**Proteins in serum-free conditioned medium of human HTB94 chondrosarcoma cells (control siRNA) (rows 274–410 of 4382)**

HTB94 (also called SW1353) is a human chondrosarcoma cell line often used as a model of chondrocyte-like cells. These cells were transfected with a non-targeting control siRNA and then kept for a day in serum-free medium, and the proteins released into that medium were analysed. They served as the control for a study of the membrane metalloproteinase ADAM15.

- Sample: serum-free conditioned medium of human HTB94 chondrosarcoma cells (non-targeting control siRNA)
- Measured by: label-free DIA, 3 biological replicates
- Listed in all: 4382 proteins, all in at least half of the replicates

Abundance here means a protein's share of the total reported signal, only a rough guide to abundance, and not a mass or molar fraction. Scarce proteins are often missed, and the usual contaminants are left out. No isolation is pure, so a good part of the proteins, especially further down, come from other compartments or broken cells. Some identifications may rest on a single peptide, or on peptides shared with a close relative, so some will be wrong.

{"rank": 274, "gene": "DSTN", "accession": "P60981", "name": "Destrin", "abundance (ppm)": 550}
{"rank": 275, "gene": "RPS3A", "accession": "P61247", "name": "Small ribosomal subunit protein eS1", "abundance (ppm)": 550}
{"rank": 276, "gene": "ILF2", "accession": "Q12905", "name": "Interleukin enhancer-binding factor 2", "abundance (ppm)": 550}
{"rank": 277, "gene": "LDLR", "accession": "P01130", "name": "Low-density lipoprotein receptor", "abundance (ppm)": 550}
{"rank": 278, "gene": "SLIT1", "accession": "O75093", "name": "Slit homolog 1 protein", "abundance (ppm)": 550}
{"rank": 279, "gene": "ETF1", "accession": "P62495", "name": "Eukaryotic peptide chain release factor subunit 1", "abundance (ppm)": 550}
{"rank": 280, "gene": "FDPS", "accession": "P14324", "name": "Farnesyl pyrophosphate synthase", "abundance (ppm)": 540}
{"rank": 281, "gene": "RPL13", "accession": "P26373", "name": "Large ribosomal subunit protein eL13", "abundance (ppm)": 540}
{"rank": 282, "gene": "RPS2", "accession": "P15880", "name": "Small ribosomal subunit protein uS5", "abundance (ppm)": 540}
{"rank": 283, "gene": "HAPLN1", "accession": "P10915", "name": "Hyaluronan and proteoglycan link protein 1", "abundance (ppm)": 540}
{"rank": 284, "gene": "RPS18", "accession": "P62269", "name": "Small ribosomal subunit protein uS13", "abundance (ppm)": 540}
{"rank": 285, "gene": "NAP1L4", "accession": "Q99733", "name": "Nucleosome assembly protein 1-like 4", "abundance (ppm)": 540}
{"rank": 286, "gene": "HDGF", "accession": "P51858", "name": "Hepatoma-derived growth factor", "abundance (ppm)": 540}
{"rank": 287, "gene": "S100A2", "accession": "P29034", "name": "Protein S100-A2", "abundance (ppm)": 530}
{"rank": 288, "gene": "FSTL1", "accession": "Q12841", "name": "Follistatin-related protein 1", "abundance (ppm)": 530}
{"rank": 289, "gene": "RPS20", "accession": "P60866", "name": "Small ribosomal subunit protein uS10", "abundance (ppm)": 530}
{"rank": 290, "gene": "PFN2", "accession": "P35080", "name": "Profilin-2", "abundance (ppm)": 530}
{"rank": 291, "gene": "EEF1D", "accession": "P29692", "name": "Elongation factor 1-delta", "abundance (ppm)": 530}
{"rank": 292, "gene": "TNFRSF12A", "accession": "Q9NP84", "name": "Tumor necrosis factor receptor superfamily member 12A", "abundance (ppm)": 530}
{"rank": 293, "gene": "YWHAH", "accession": "Q04917", "name": "14-3-3 protein eta", "abundance (ppm)": 530}
{"rank": 294, "gene": "CSE1L", "accession": "P55060", "name": "Exportin-2", "abundance (ppm)": 530}
{"rank": 295, "gene": "RPL10A", "accession": "P62906", "name": "Large ribosomal subunit protein uL1", "abundance (ppm)": 530}
{"rank": 296, "gene": "HSPD1", "accession": "P10809", "name": "60 kDa heat shock protein, mitochondrial", "abundance (ppm)": 530}
{"rank": 297, "gene": "IPO5", "accession": "O00410", "name": "Importin-5", "abundance (ppm)": 530}
{"rank": 298, "gene": "CMPK1", "accession": "P30085", "name": "UMP-CMP kinase", "abundance (ppm)": 530}
{"rank": 299, "gene": "HNRNPAB", "accession": "Q99729", "name": "Heterogeneous nuclear ribonucleoprotein A/B", "abundance (ppm)": 520}
{"rank": 300, "gene": "AHCY", "accession": "P23526", "name": "Adenosylhomocysteinase", "abundance (ppm)": 520}
{"rank": 301, "gene": "CSTB", "accession": "P04080", "name": "Cystatin-B", "abundance (ppm)": 520}
{"rank": 302, "gene": "FUS", "accession": "P35637", "name": "RNA-binding protein FUS", "abundance (ppm)": 520}
{"rank": 303, "gene": "H2AZ1/H2AZ2", "accession": "P0C0S5", "name": "Histone H2A.Z", "abundance (ppm)": 520}
{"rank": 304, "gene": "CAPZA1", "accession": "P52907", "name": "F-actin-capping protein subunit alpha-1", "abundance (ppm)": 520}
{"rank": 305, "gene": "CCT5", "accession": "P48643", "name": "T-complex protein 1 subunit epsilon", "abundance (ppm)": 520}
{"rank": 306, "gene": "HEXA", "accession": "P06865", "name": "Beta-hexosaminidase subunit alpha", "abundance (ppm)": 520}
{"rank": 307, "gene": "HMGB2", "accession": "P26583", "name": "High mobility group protein B2", "abundance (ppm)": 510}
{"rank": 308, "gene": "PAM", "accession": "P19021", "name": "Peptidyl-glycine alpha-amidating monooxygenase", "abundance (ppm)": 510}
{"rank": 309, "gene": "PDIA3", "accession": "P30101", "name": "Protein disulfide-isomerase A3", "abundance (ppm)": 510}
{"rank": 310, "gene": "GALNT7", "accession": "Q86SF2", "name": "N-acetylgalactosaminyltransferase 7", "abundance (ppm)": 510}
{"rank": 311, "gene": "SRSF3", "accession": "P84103", "name": "Serine/arginine-rich splicing factor 3", "abundance (ppm)": 510}
{"rank": 312, "gene": "PSMB7", "accession": "Q99436", "name": "Proteasome subunit beta type-7", "abundance (ppm)": 510}
{"rank": 313, "gene": "HNRNPU", "accession": "Q00839", "name": "Heterogeneous nuclear ribonucleoprotein U", "abundance (ppm)": 510}
{"rank": 314, "gene": "COL12A1", "accession": "Q99715", "name": "Collagen alpha-1(XII) chain", "abundance (ppm)": 510}
{"rank": 315, "gene": "SNRPD2", "accession": "P62316", "name": "Small nuclear ribonucleoprotein Sm D2", "abundance (ppm)": 510}
{"rank": 316, "gene": "CCT2", "accession": "P78371", "name": "T-complex protein 1 subunit beta", "abundance (ppm)": 510}
{"rank": 317, "gene": "FASN", "accession": "P49327", "name": "Fatty acid synthase", "abundance (ppm)": 510}
{"rank": 318, "gene": "ANXA2", "accession": "P07355", "name": "Annexin A2", "abundance (ppm)": 510}
{"rank": 319, "gene": "STMN1", "accession": "P16949", "name": "Stathmin", "abundance (ppm)": 500}
{"rank": 320, "gene": "SNRPB/SNRPN", "accession": "P14678", "name": "Small nuclear ribonucleoprotein-associated proteins B and B'", "abundance (ppm)": 500}
{"rank": 321, "gene": "RPL29", "accession": "P47914", "name": "Large ribosomal subunit protein eL29", "abundance (ppm)": 500}
{"rank": 322, "gene": "PLEC", "accession": "Q15149", "name": "Plectin", "abundance (ppm)": 500}
{"rank": 323, "gene": "SNRPE", "accession": "P62304", "name": "Small nuclear ribonucleoprotein E", "abundance (ppm)": 500}
{"rank": 324, "gene": "RPS16", "accession": "P62249", "name": "Small ribosomal subunit protein uS9", "abundance (ppm)": 490}
{"rank": 325, "gene": "C3", "accession": "P01024", "name": "Complement C3", "abundance (ppm)": 490}
{"rank": 326, "gene": "SFPQ", "accession": "P23246", "name": "Splicing factor, proline- and glutamine-rich", "abundance (ppm)": 490}
{"rank": 327, "gene": "RPL14", "accession": "P50914", "name": "Large ribosomal subunit protein eL14", "abundance (ppm)": 490}
{"rank": 328, "gene": "PSMA7", "accession": "O14818", "name": "Proteasome subunit alpha type-7", "abundance (ppm)": 490}
{"rank": 329, "gene": "SNRPD3", "accession": "P62318", "name": "Small nuclear ribonucleoprotein Sm D3", "abundance (ppm)": 490}
{"rank": 330, "gene": "RBMX", "accession": "P38159", "name": "RNA-binding motif protein, X chromosome", "abundance (ppm)": 480}
{"rank": 331, "gene": "NEDD8", "accession": "Q15843", "name": "Ubiquitin-like protein NEDD8", "abundance (ppm)": 480}
{"rank": 332, "gene": "HTRA1", "accession": "Q92743", "name": "Serine protease HTRA1", "abundance (ppm)": 480}
{"rank": 333, "gene": "LDHAL6B", "accession": "Q9BYZ2", "name": "L-lactate dehydrogenase A-like 6B", "abundance (ppm)": 480}
{"rank": 334, "gene": "ST13", "accession": "P50502", "name": "Hsc70-interacting protein", "abundance (ppm)": 480}
{"rank": 335, "gene": "COL1A2", "accession": "P08123", "name": "Collagen alpha-2(I) chain", "abundance (ppm)": 480}
{"rank": 336, "gene": "UBE2V1", "accession": "Q13404", "name": "Ubiquitin-conjugating enzyme E2 variant 1", "abundance (ppm)": 480}
{"rank": 337, "gene": "ANP32A", "accession": "P39687", "name": "Acidic leucine-rich nuclear phosphoprotein 32 family member A", "abundance (ppm)": 480}
{"rank": 338, "gene": "CCT7", "accession": "Q99832", "name": "T-complex protein 1 subunit eta", "abundance (ppm)": 470}
{"rank": 339, "gene": "NUDT5", "accession": "Q9UKK9", "name": "ADP-sugar pyrophosphatase", "abundance (ppm)": 470}
{"rank": 340, "gene": "RPS3", "accession": "P23396", "name": "Small ribosomal subunit protein uS3", "abundance (ppm)": 470}
{"rank": 341, "gene": "CALU", "accession": "O43852", "name": "Calumenin", "abundance (ppm)": 470}
{"rank": 342, "gene": "RPL22", "accession": "P35268", "name": "Large ribosomal subunit protein eL22", "abundance (ppm)": 470}
{"rank": 343, "gene": "CDH4", "accession": "P55283", "name": "Cadherin-4", "abundance (ppm)": 470}
{"rank": 344, "gene": "EWSR1", "accession": "Q01844", "name": "RNA-binding protein EWS", "abundance (ppm)": 470}
{"rank": 345, "gene": "RPL13A", "accession": "P40429", "name": "Large ribosomal subunit protein uL13", "abundance (ppm)": 460}
{"rank": 346, "gene": "ARPC3", "accession": "O15145", "name": "Actin-related protein 2/3 complex subunit 3", "abundance (ppm)": 460}
{"rank": 347, "gene": "CLIC4", "accession": "Q9Y696", "name": "Chloride intracellular channel protein 4", "abundance (ppm)": 460}
{"rank": 348, "gene": "HSP90AB4P", "accession": "Q58FF6", "name": "Putative heat shock protein HSP 90-beta 4", "abundance (ppm)": 460}
{"rank": 349, "gene": "SKP1", "accession": "P63208", "name": "S-phase kinase-associated protein 1", "abundance (ppm)": 460}
{"rank": 350, "gene": "PCMT1", "accession": "P22061", "name": "Protein-L-isoaspartate(D-aspartate) O-methyltransferase", "abundance (ppm)": 460}
{"rank": 351, "gene": "DDX17", "accession": "Q92841", "name": "Probable ATP-dependent RNA helicase DDX17", "abundance (ppm)": 460}
{"rank": 352, "gene": "SERPINB6", "accession": "P35237", "name": "Serpin B6", "abundance (ppm)": 460}
{"rank": 353, "gene": "VCP", "accession": "P55072", "name": "Transitional endoplasmic reticulum ATPase", "abundance (ppm)": 460}
{"rank": 354, "gene": "SUB1", "accession": "P53999", "name": "Activated RNA polymerase II transcriptional coactivator p15", "abundance (ppm)": 460}
{"rank": 355, "gene": "CREG1", "accession": "O75629", "name": "Protein CREG1", "abundance (ppm)": 460}
{"rank": 356, "gene": "NUDC", "accession": "Q9Y266", "name": "Nuclear migration protein nudC", "abundance (ppm)": 450}
{"rank": 357, "gene": "LTA4H", "accession": "P09960", "name": "Leukotriene A-4 hydrolase", "abundance (ppm)": 450}
{"rank": 358, "gene": "UBE2L3", "accession": "P68036", "name": "Ubiquitin-conjugating enzyme E2 L3", "abundance (ppm)": 450}
{"rank": 359, "gene": "PSMA5", "accession": "P28066", "name": "Proteasome subunit alpha type-5", "abundance (ppm)": 450}
{"rank": 360, "gene": "PTBP2", "accession": "Q9UKA9", "name": "Polypyrimidine tract-binding protein 2", "abundance (ppm)": 450}
{"rank": 361, "gene": "PYGB", "accession": "P11216", "name": "Glycogen phosphorylase, brain form", "abundance (ppm)": 450}
{"rank": 362, "gene": "LMAN2", "accession": "Q12907", "name": "Vesicular integral-membrane protein VIP36", "abundance (ppm)": 450}
{"rank": 363, "gene": "TCP1", "accession": "P17987", "name": "T-complex protein 1 subunit alpha", "abundance (ppm)": 450}
{"rank": 364, "gene": "CCT6A", "accession": "P40227", "name": "T-complex protein 1 subunit zeta", "abundance (ppm)": 450}
{"rank": 365, "gene": "XRCC5", "accession": "P13010", "name": "X-ray repair cross-complementing protein 5", "abundance (ppm)": 440}
{"rank": 366, "gene": "MYL9", "accession": "P24844", "name": "Myosin regulatory light polypeptide 9", "abundance (ppm)": 440}
{"rank": 367, "gene": "COPG1", "accession": "Q9Y678", "name": "Coatomer subunit gamma-1", "abundance (ppm)": 440}
{"rank": 368, "gene": "NUCKS1", "accession": "Q9H1E3", "name": "Nuclear ubiquitous casein and cyclin-dependent kinase substrate 1", "abundance (ppm)": 440}
{"rank": 369, "gene": "PAICS", "accession": "P22234", "name": "Bifunctional phosphoribosylaminoimidazole carboxylase/phosphoribosylaminoimidazole succinocarboxamide synthetase", "abundance (ppm)": 440}
{"rank": 370, "gene": "RPL3", "accession": "P39023", "name": "Large ribosomal subunit protein uL3", "abundance (ppm)": 440}
{"rank": 371, "gene": "COL4A1", "accession": "P02462", "name": "Collagen alpha-1(IV) chain", "abundance (ppm)": 440}
{"rank": 372, "gene": "UBA1", "accession": "P22314", "name": "Ubiquitin-like modifier-activating enzyme 1", "abundance (ppm)": 440}
{"rank": 373, "gene": "USP14", "accession": "P54578", "name": "Ubiquitin carboxyl-terminal hydrolase 14", "abundance (ppm)": 440}
{"rank": 374, "gene": "HARS1", "accession": "P12081", "name": "Histidine--tRNA ligase, cytoplasmic", "abundance (ppm)": 430}
{"rank": 375, "gene": "HDAC1", "accession": "Q13547", "name": "Histone deacetylase 1", "abundance (ppm)": 430}
{"rank": 376, "gene": "S100A10", "accession": "P60903", "name": "Protein S100-A10", "abundance (ppm)": 430}
{"rank": 377, "gene": "RAD23B", "accession": "P54727", "name": "UV excision repair protein RAD23 homolog B", "abundance (ppm)": 430}
{"rank": 378, "gene": "KHDRBS1", "accession": "Q07666", "name": "KH domain-containing, RNA-binding, signal transduction-associated protein 1", "abundance (ppm)": 430}
{"rank": 379, "gene": "RPL30", "accession": "P62888", "name": "Large ribosomal subunit protein eL30", "abundance (ppm)": 430}
{"rank": 380, "gene": "EPDR1", "accession": "Q9UM22", "name": "Mammalian ependymin-related protein 1", "abundance (ppm)": 430}
{"rank": 381, "gene": "KHSRP", "accession": "Q92945", "name": "Far upstream element-binding protein 2", "abundance (ppm)": 430}
{"rank": 382, "gene": "AHNAK", "accession": "Q09666", "name": "Neuroblast differentiation-associated protein AHNAK", "abundance (ppm)": 420}
{"rank": 383, "gene": "PRCP", "accession": "P42785", "name": "Lysosomal Pro-X carboxypeptidase", "abundance (ppm)": 420}
{"rank": 384, "gene": "CAND1", "accession": "Q86VP6", "name": "Cullin-associated NEDD8-dissociated protein 1", "abundance (ppm)": 420}
{"rank": 385, "gene": "SND1", "accession": "Q7KZF4", "name": "Staphylococcal nuclease domain-containing protein 1", "abundance (ppm)": 420}
{"rank": 386, "gene": "ACTR2", "accession": "P61160", "name": "Actin-related protein 2", "abundance (ppm)": 420}
{"rank": 387, "gene": "PPT1", "accession": "P50897", "name": "Palmitoyl-protein thioesterase 1", "abundance (ppm)": 420}
{"rank": 388, "gene": "ALYREF", "accession": "Q86V81", "name": "THO complex subunit 4", "abundance (ppm)": 420}
{"rank": 389, "gene": "MT2A", "accession": "P02795", "name": "Metallothionein-2", "abundance (ppm)": 420}
{"rank": 390, "gene": "SHMT2", "accession": "P34897", "name": "Serine hydroxymethyltransferase, mitochondrial", "abundance (ppm)": 420}
{"rank": 391, "gene": "OLFML3", "accession": "Q9NRN5", "name": "Olfactomedin-like protein 3", "abundance (ppm)": 420}
{"rank": 392, "gene": "ATP6AP1", "accession": "Q15904", "name": "V-type proton ATPase subunit S1", "abundance (ppm)": 410}
{"rank": 393, "gene": "RPL7A", "accession": "P62424", "name": "Large ribosomal subunit protein eL8", "abundance (ppm)": 410}
{"rank": 394, "gene": "FBLN1", "accession": "P23142", "name": "Fibulin-1", "abundance (ppm)": 410}
{"rank": 395, "gene": "PFDN2", "accession": "Q9UHV9", "name": "Prefoldin subunit 2", "abundance (ppm)": 410}
{"rank": 396, "gene": "NOG", "accession": "Q13253", "name": "Noggin", "abundance (ppm)": 410}
{"rank": 397, "gene": "LTBP1", "accession": "Q14766", "name": "Latent-transforming growth factor beta-binding protein 1", "abundance (ppm)": 410}
{"rank": 398, "gene": "ACLY", "accession": "P53396", "name": "ATP-citrate synthase", "abundance (ppm)": 410}
{"rank": 399, "gene": "PVR", "accession": "P15151", "name": "Poliovirus receptor", "abundance (ppm)": 410}
{"rank": 400, "gene": "ADH5", "accession": "P11766", "name": "Alcohol dehydrogenase class-3", "abundance (ppm)": 410}
{"rank": 401, "gene": "FKBP4", "accession": "Q02790", "name": "Peptidyl-prolyl cis-trans isomerase FKBP4", "abundance (ppm)": 400}
{"rank": 402, "gene": "RPL7", "accession": "P18124", "name": "Large ribosomal subunit protein uL30", "abundance (ppm)": 400}
{"rank": 403, "gene": "GLB1", "accession": "P16278", "name": "Beta-galactosidase", "abundance (ppm)": 400}
{"rank": 404, "gene": "MTPN", "accession": "P58546", "name": "Myotrophin", "abundance (ppm)": 400}
{"rank": 405, "gene": "PGM2", "accession": "Q96G03", "name": "Phosphopentomutase", "abundance (ppm)": 400}
{"rank": 406, "gene": "RCC2", "accession": "Q9P258", "name": "Protein RCC2", "abundance (ppm)": 400}
{"rank": 407, "gene": "MAP4", "accession": "P27816", "name": "Microtubule-associated protein 4", "abundance (ppm)": 400}
{"rank": 408, "gene": "AHSA1", "accession": "O95433", "name": "Activator of 90 kDa heat shock protein ATPase homolog 1", "abundance (ppm)": 400}
{"rank": 409, "gene": "HSP90B1", "accession": "P14625", "name": "Endoplasmin", "abundance (ppm)": 400}
{"rank": 410, "gene": "COL6A1", "accession": "P12109", "name": "Collagen alpha-1(VI) chain", "abundance (ppm)": 400}